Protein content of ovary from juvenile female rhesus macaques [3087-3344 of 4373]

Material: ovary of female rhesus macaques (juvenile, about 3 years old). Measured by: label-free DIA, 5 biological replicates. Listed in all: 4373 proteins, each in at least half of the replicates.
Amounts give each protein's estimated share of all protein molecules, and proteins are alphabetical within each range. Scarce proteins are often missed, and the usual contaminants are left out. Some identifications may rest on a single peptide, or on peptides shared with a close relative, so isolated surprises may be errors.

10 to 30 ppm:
id	description
A0A0H4LDQ5	Immunglobulin light chain variable region
A0A0H4LJN0	Immunglobulin light chain variable region
A0A1D5Q043	
A0A1D5Q1W7	
A0A1D5Q3Q7	
A0A1D5Q4Q2	
A0A1D5Q7V1	
A0A1D5Q8Z9	
A0A1D5QA12	
A0A1D5QAV1	
A0A1D5QC93	
A0A1D5QCL9	
A0A1D5QDB7	
A0A1D5QDQ6	
A0A1D5QFQ1	
A0A1D5QKS0	
A0A1D5QLW5	
A0A1D5QLY0	
A0A1D5QNG0	
A0A1D5QNQ0	
A0A1D5QPL2	
A0A1D5QUX5	
A0A1D5QVJ5	
A0A1D5QWW6	
A0A1D5QZS0	
A0A1D5R0N7	
A0A1D5R167	
A0A1D5R185	Ig-like domain-containing protein
A0A1D5R3Z0	
A0A1D5R4U3	
A0A1D5R5B2	
A0A1D5R698	
A0A1D5R6A0	
A0A1D5R6M4	
A0A1D5R7Q3	
A0A1D5RDG2	
A0A1D5RE15	
A0A1D5RE25	
A0A1D5REH6	
A0A1D5RGR6	
A0A1D5RH44	
A0A1D5RJY7	
AAAS	Aladin
AAK1	AP2 associated kinase 1
AARS2	Alanine--tRNA ligase
ABCE1	ATP-binding cassette sub-family E member 1
ADNP	Activity-dependent neuroprotector homeobox protein
ADPGK	ADP-dependent glucokinase
AKAP7	A-kinase anchoring protein 7
ALAD	Delta-aminolevulinic acid dehydratase
ALDH18A1	Delta-1-pyrroline-5-carboxylate synthase
ANGPTL6	Angiopoietin like 6
APOB	Apolipoprotein B-100
AQR	RNA helicase aquarius
ARFGEF2	ADP ribosylation factor guanine nucleotide exchange factor 2
ARHGEF7	Rho guanine nucleotide exchange factor 7
ARMC8	Armadillo repeat-containing protein 8
ASS1	Argininosuccinate synthase
ATG9A	ATP-binding cassette sub-family B member 6
ATP5MJ	ATP synthase membrane subunit j
ATP6V1G1	V-type proton ATPase subunit G
BABAM2	BRISC and BRCA1-A complex member 2
BZW1	Basic leucine zipper and W2 domains 1
CBFB	Core-binding factor subunit beta
CCDC50	Coiled-coil domain containing 50
CDC42BPB	Serine/threonine-protein kinase MRCK beta
CDH11	Cadherin 11
CDH2	Cadherin-2
CDK4	Cyclin-dependent kinase 4
CFD	Complement factor D
CHMP2B	Charged multivesicular body protein 2B
CIAO1	Probable cytosolic iron-sulfur protein assembly protein CIAO1
COMMD10	COMM domain containing 10
COMMD7	COMM domain containing 7
CORO1A	Coronin
COX19	Cytochrome c oxidase assembly protein COX19
CPN2	Carboxypeptidase N subunit 2
CRELD1	protein disulfide-isomerase
CRNKL1	Crooked neck-like protein 1
CSTF3	Cleavage stimulation factor subunit 3
CTSC	Dipeptidyl peptidase 1
CXXC1	CXXC-type zinc finger protein 1
DCLK1	Serine/threonine-protein kinase DCLK1
DDHD2	DDHD domain containing 2
DDX19A	RNA helicase
DHX30	ATP-dependent RNA helicase DHX30
DPH5	diphthine methyl ester synthase
EEA1	Early endosome antigen 1
EGK_00225	Serine/threonine-protein kinase mTOR
EGK_00954	DBIRD complex subunit ZNF326
EGK_04221	Phospholipase B-like
EGK_04303	CAP-Gly domain-containing protein
EGK_05234	Cytochrome P450 family 1 subfamily B member 1
EGK_05656	Sulfotransferase
EGK_05830	Mitochondrial glutamate carrier 1
EGK_06290	RRM domain-containing protein
EGK_06982	NLR family member X1
EGK_08266	RNA demethylase ALKBH5
EGK_08824	Phosphoinositide phospholipase C
EGK_09520	Gamma-soluble NSF attachment protein
EGK_10180	Deoxyribonuclease-2-alpha
EGK_10696	IRG-type G domain-containing protein
EGK_12364	Transducin beta-like protein 3
EGK_12465	Periplakin
EGK_12814	Copine-2
EGK_14023	Nicotinamide phosphoribosyltransferase
EGK_14184	Zinc finger CCCH-type antiviral protein 1
EGK_18238	trans-L-3-hydroxyproline dehydratase
EGK_19558	Junctional cadherin 5 associated
EGK_20229	Arylsulfatase D
EGK_20888	Cullin-4B
EIF2D	Eukaryotic translation initiation factor 2D
ELP1	Elongator complex protein 1
EML3	Echinoderm microtubule-associated protein-like 3
ERN1	Serine/threonine-protein kinase/endoribonuclease IRE1
EXOSC8	Exosome complex component RRP43
F6R5H2	
F6RBD0	
F6RD69	
F6SEH5	
F6T381	
F6T624	
F6T9P0	
F6TNZ1	
F6U188	
F6WCD0	
F6YUM0	
F7A9S3	
F7C878	
F7DT48	
F7F4P7	
F7FQQ0	
F7FXC0	
F7GK25	
F7GYA0	
FTO	Alpha-ketoglutarate-dependent dioxygenase FTO
GCAT	2-amino-3-ketobutyrate coenzyme A ligase, mitochondrial
GIT2	GIT ArfGAP 2
GLS	glutaminase
GNPDA2	Glucosamine-6-phosphate isomerase
GPHN	Gephyrin
H9FPF5	
HABP2	Factor VII-activating protease
HBQ1	Hemoglobin subunit theta 1
HBS1L	HBS1-like protein
HCLS1	Hematopoietic lineage cell-specific protein
HIF1AN	Hypoxia-inducible factor 1-alpha inhibitor
HSPBP1	Hsp70-binding protein 1
HTATSF1	17S U2 SnRNP complex component HTATSF1
IMPDH1	Inosine-5'-monophosphate dehydrogenase
INTS13	Cell cycle regulator Mat89Bb homolog
JAK1	Tyrosine-protein kinase
KDM3B	Lysine-specific demethylase
KIAA0930	KIAA0930
KIF2A	Kinesin-like protein
KLC4	Kinesin light chain
LCP1	Lymphocyte cytosolic protein 1
LDHD	Probable D-lactate dehydrogenase, mitochondrial
LMAN2L	Lectin, mannose binding 2 like
LOC100430319	PZP alpha-2-macroglobulin like
LOC695267	Supervillin
LOC719262	DNA polymerase
MACF1	Microtubule-actin cross-linking factor 1 isoform a
MAD1L1	Mitotic spindle assembly checkpoint protein MAD1
MAP2	Microtubule-associated protein
MATN2	Matrilin-2
MAX	Protein max
MB	Myoglobin
MORC2	MORC family CW-type zinc finger 2
MRPL13	Large ribosomal subunit protein uL13m
MRPL18	Large ribosomal subunit protein uL18m
MRPL49	Large ribosomal subunit protein mL49
MRPL53	Large ribosomal subunit protein mL53
MTFR1L	Mitochondrial fission regulator
MTMR6	Myotubularin related protein 6
NARS2	Asparaginyl-tRNA synthetase
NDUFV3	NADH:ubiquinone oxidoreductase subunit V3
NEDD4L	E3 ubiquitin-protein ligase NEDD4-like
NHERF1	Na(+)/H(+) exchange regulatory cofactor NHE-RF1
NISCH	Nischarin
NLRP14	NLR family pyrin domain containing 14
NME7	NME/NM23 family member 7
NT5C2	Cytosolic purine 5'-nucleotidase
NUP210	Nucleoporin 210
NUP62	Nuclear pore glycoprotein p62
NXN	Nucleoredoxin
P2RX1	P2X purinoceptor
P3H3	procollagen-proline 3-dioxygenase
PAF1	RNA polymerase II-associated factor 1 homolog
PALM2AKAP2	PALM2 and AKAP2 fusion
PCK2	Phosphoenolpyruvate carboxykinase [GTP], mitochondrial
PCNP	PEST proteolytic signal-containing nuclear protein
PDPR	Pyruvate dehydrogenase phosphatase regulatory subunit, mitochondrial
POGLUT1	Protein O-glucosyltransferase 1
POGZ	Pogo transposable element with ZNF domain
POLR2G	DNA-directed RNA polymerase subunit
PPIC	Peptidyl-prolyl cis-trans isomerase
PPOX	Protoporphyrinogen oxidase
PPP6C	Serine/threonine-protein phosphatase
PRKRA	Protein activator of interferon induced protein kinase EIF2AK2
PRR15	Proline rich 15
PTGES2	Prostaglandin E synthase 2
QNG1	Queuosine 5'-phosphate N-glycosylase/hydrolase
RAB32	Ras-related protein Rab
RAB43	Pre-mRNA-splicing factor ISY1 homolog
RALBP1	RalA-binding protein 1
RANBP3	Ran-binding protein 3
RAP2C	Ras-related protein Rap-2
RCOR3	REST corepressor 3
REPS1	RALBP1 associated Eps domain containing 1
RING1	E3 ubiquitin-protein ligase RING1
RNF40	E3 ubiquitin protein ligase
RTF1	RNA polymerase-associated protein RTF1 homolog
SCAMP5	Secretory carrier-associated membrane protein
SDC4	Syndecan
SDSL	L-serine deaminase
SEC61B	Protein transport protein Sec61 subunit beta
SEC63	Translocation protein SEC63 homolog
SF3B6	Splicing factor 3B subunit 6
SKIC2	Superkiller complex protein 2
SLC12A4	Solute carrier family 12 member 4
SLC27A1	Arachidonate--CoA ligase
SMYD5	Protein-lysine N-trimethyltransferase SMYD5
SON	SON DNA and RNA binding protein
SPARCL1	SPARC-like protein 1
SRPX	Sushi repeat containing protein X-linked
SRRM1	Serine and arginine repetitive matrix 1
SS18	Protein SSXT isoform 1
STRN	Striatin
STRN3	Striatin-3
STX4	Syntaxin-4
SUPT4H1	Transcription elongation factor SPT4
SUPT6H	Transcription elongation factor SPT6
TBC1D15	TBC1 domain family member 15
TBC1D5	TBC1 domain family member 5
TBCE	Tubulin-specific chaperone E
TBCEL	Tubulin-specific chaperone cofactor E-like protein
TFRC	Transferrin receptor protein 1
THOC2	THO complex subunit 2
THOC6	THO complex subunit 6
TIMM22	Mitochondrial import inner membrane translocase subunit TIM22
TJP2	Tight junction protein 2
TMEM201	Transmembrane protein 201
TNFAIP8L3	TNF alpha induced protein 8 like 3
TSEN34	tRNA-splicing endonuclease subunit Sen34
TSG101	Tumor susceptibility 101
TSSC4	U5 small nuclear ribonucleoprotein TSSC4
UCKL1	Uridine-cytidine kinase
UROD	Uroporphyrinogen decarboxylase
USP48	Ubiquitin carboxyl-terminal hydrolase 48
VPS16	Vacuolar protein sorting-associated protein 16 homolog
VPS28	Vacuolar protein sorting-associated protein 28 homolog
WBP2	WW domain binding protein 2
WDFY1	WD repeat and FYVE domain-containing protein 1
WDR44	WD repeat-containing protein 44
YKT6	Synaptobrevin homolog YKT6
YLPM1	YLP motif-containing protein 1
ZC3H14	Zinc finger CCCH domain-containing protein 14